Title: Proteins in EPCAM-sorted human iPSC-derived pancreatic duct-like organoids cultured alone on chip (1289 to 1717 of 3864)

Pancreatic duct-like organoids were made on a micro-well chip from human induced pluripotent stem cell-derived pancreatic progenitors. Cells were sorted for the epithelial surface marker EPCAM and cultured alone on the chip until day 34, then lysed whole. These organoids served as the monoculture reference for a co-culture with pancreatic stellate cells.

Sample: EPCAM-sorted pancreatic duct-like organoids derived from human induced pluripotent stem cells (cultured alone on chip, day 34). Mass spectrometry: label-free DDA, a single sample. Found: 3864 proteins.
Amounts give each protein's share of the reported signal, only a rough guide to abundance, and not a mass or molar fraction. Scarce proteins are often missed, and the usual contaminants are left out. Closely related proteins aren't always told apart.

symbol	amount (ppm)
PPP3CA	86
CLPTM1	86
SNRPA	86
NDUFS2	86
LETM1	86
ARF6	86
FANCI	85
NDUFS3	85
HMOX2	85
PTPN1	85
MAGOHB	85
GM2A	85
HPRT1	85
TMEM33	85
SLC44A1	84
EIF3B	84
TBCD	84
ACADM	84
LXN	84
NUP205	84
CUL4B	84
TP53BP1	84
BZW1	84
ECPAS	83
SYPL1	83
CDC37	83
RANBP1	83
ASAP2	83
SKIC2	83
COX7A2	83
IRGQ	83
GLUL	83
RAB25	82
SYNGR2	82
DCTN3	82
ITGA3	82
CLN5	82
SULT1B1	82
ARFIP1	82
SRSF3	82
MYO6	82
MBOAT7	82
ABAT	82
OCIAD2	82
SLC25A11	82
GPRC5A	82
PCCB	82
TXNDC12	82
PLOD1	81
CSTB	81
PELP1	81
PPP3R1	81
ERLIN1	81
RAB27B	81
H2AZ2	81
NBEAL2	80
TOMM22	80
HDGF	80
MAP2K1	80
U2AF2	80
ZMPSTE24	79
HSPA2	79
UFC1	79
MCM2	79
DNAJA1	79
ALAD	79
EIF4G2	79
RPL36	78
MYL12B	78
ECE1	78
MTTP	78
BCKDHB	78
MAL2	78
FKBP5	78
FAHD1	78
AFG3L2	78
ACADSB	78
BID	77
ADPRS	77
PLD2	77
FNTA	77
SLC2A1	77
UBLCP1	77
DYNC1LI2	77
BAX	77
GNA11	77
LGALS3BP	77
LRPAP1	77
SH3GLB2	76
TOR1AIP1	76
PPM1A	76
FIS1	76
ACOT7	76
SNX27	76
SRP72	76
TRIM33	76
PPME1	76
SORT1	76
OCIAD1	76
THOC6	75
SHMT1	75
SAR1B	75
MCM5	75
DBI	75
DYNC1LI1	75
ENPP4	74
AGFG1	74
SAMM50	74
SERPINB9	74
PHLDB1	73
MELTF	73
LMAN2L	73
FAM162A	73
UBXN1	73
TUBB2A	73
TPMT	73
ATP2B1	73
CPPED1	73
GPHN	73
SPAG9	73
SACM1L	72
CPOX	72
TEX10	72
GTF2I	72
SCRIB	72
TIAL1	72
RBMX	71
PPAT	71
COG4	71
PICALM	71
ALDH1A2	71
RALB	71
TMOD3	71
SGTA	71
CRYL1	71
STOM	70
CRK	70
UBE2V2	70
FBP1	70
NECTIN2	70
RDX	70
PSME4	70
PPP2CA	70
STK11IP	70
AZGP1	70
NDUFV1	70
OS9	70
P2RX4	70
OXCT1	69
GTPBP4	69
NDUFA9	69
PPP4C	69
NDUFA13	69
GOLGA4	69
RER1	69
ADRM1	69
PNPT1	69
CAPRIN1	69
ACSL5	69
DERA	69
ACAD9	69
MIF	69
RIC8A	69
H1-2	69
RBBP4	69
LONP1	69
BDH2	68
CTSH	68
CORO1C	68
PDIA5	68
USP47	68
MPZL1	68
GORASP2	68
DCTD	68
COX5B	68
MTA2	68
EPG5	67
SNX2	67
OSBP	67
RBP2	67
BLVRA	67
OSBPL11	67
PFKP	67
SPR	67
HERC4	67
RPF2	66
GNAI3	66
PANK4	66
CNPY2	66
ALDH1B1	66
TPD52L2	66
PITPNA	66
SF3B2	65
PLOD3	65
CXADR	65
LZIC	65
RIF1	65
FER1L6	65
GALC	65
NUP58	65
NCBP1	65
POFUT2	65
USP14	64
AP2M1	64
ITGB4	64
SULT1C2	64
RPA2	64
CYB5R1	64
YIPF5	64
ANKFY1	64
PPP1CA	64
LSM2	64
PPIC	64
CSNK2A1	64
PIGS	63
CUL5	63
MAP1B	63
PSMD14	63
GRSF1	63
PAXX	63
B4GALT1	63
SEPTIN7	63
GALNS	63
ERBIN	63
SARS1	63
ITM2B	63
CPSF6	62
VBP1	62
EIF4E	62
PLSCR1	62
SIAE	62
LARP1	62
RAP2B	62
HCFC1	62
SPCS3	62
LAMTOR1	62
HK2	62
SCCPDH	61
PITRM1	61
CIP2A	61
G3BP2	61
SDHB	61
ELOVL1	61
VTA1	61
GFM1	61
CRKL	61
MCTS1	61
SUGP2	61
MVK	61
TLN2	61
EMC1	61
RDH10	61
CAVIN3	61
PDCL3	61
TJP1	61
TBCB	60
MPI	60
RAP1GDS1	60
MMS19	60
FAHD2A	60
SOD1	60
GNE	60
XRN2	60
HNMT	60
CYFIP1	60
DDX3X	60
RBM39	60
RPL26	60
AP1S1	60
AIMP2	59
CSNK2A2	59
RCN2	59
CYP20A1	59
RAB3GAP1	59
MAN2A1	59
DNAJB11	59
CNP	59
TIGAR	59
DNAAF2	59
SF3B4	58
MOSPD2	58
FTO	58
GOLM1	58
XPO5	58
CDS2	58
ARMCX3	58
NIF3L1	58
AIMP1	58
SRM	58
PDS5A	58
COPS6	57
MTOR	57
SRSF7	57
OVCA2	57
NUP155	57
ABHD10	57
PMVK	57
GRB2	57
NEK9	56
DCTN4	56
SLC25A10	56
NDUFB11	56
PRPF6	56
PPP4R1	56
SNX3	56
DDRGK1	56
HSPG2	56
BRCC3	56
RAP1B	56
CARS1	56
GOLPH3	56
RHOT2	56
CDH2	55
GCLM	55
SCAMP3	55
DDX21	55
POLR2H	55
UBE2M	55
U2AF1	55
TMEM97	55
CUL2	55
RAB5A	55
NUDT5	55
TOMM40	55
ATP5F1D	55
BCAM	55
CNOT1	55
OGT	55
RELA	54
RIDA	54
AK4	54
DDX6	54
SLC16A1	54
VAMP8	54
SGPL1	54
AP2A2	54
SEC61B	54
RAD50	54
COPS5	54
SRRM2	54
OXSR1	54
MAGED2	54
PRPF19	54
SRP14	53
CSK	53
RAB8A	53
AP3M1	53
UBR5	53
CADM1	53
ISOC2	53
DNAJC13	53
CLDN18	53
MYBBP1A	53
UTRN	53
PRKACA	53
ACSL4	53
SERINC3	53
KYAT3	53
LRRFIP1	53
NIPSNAP1	53
HLA-A	53
GNAQ	53
NT5E	52
EXOSC7	52
LIPA	52
COPS7B	52
HMGB2	52
EML4	52
EIF3D	52
NUP160	51
SNU13	51
RABGGTA	51
FAM120A	51
SMPDL3A	51
ACAP2	51
ADAR	51
MME	51
UBE2Z	51
PRPF40A	51
ADAM10	50
DUSP3	50
DCTPP1	50
EPN1	50
LCT	50
NOP58	50
PLEKHO2	50
SUPT5H	50
KDSR	50
EXOSC10	50
GMPR2	50
SCAMP1	50
MCM3	50
RPS15	50
SLC7A5	49
RAB6A	49
NES	49
TMEM50A	49
SUSD2	49
RHOG	49
RBBP9	49
KPNA2	49
PDHX	49
DKC1	49
TMED1	49
TSG101	49
EIF2B1	49
BPHL	49
TOLLIP	48
SBDS	48
LMO7	48
SLC7A1	48
UAP1	48
DPM1	48
FHIP2A	48
EWSR1	48
SDCBP	48
TSNAX	48
KIF21B	48
HIBCH	48
MYLK	48
AP2S1	48
NDRG1	48
LIN7C	48
UNC45A	47
ATP5F1EP2	47
PGAM5	47
POGLUT3	47
SNRPA1	47
SDSL	47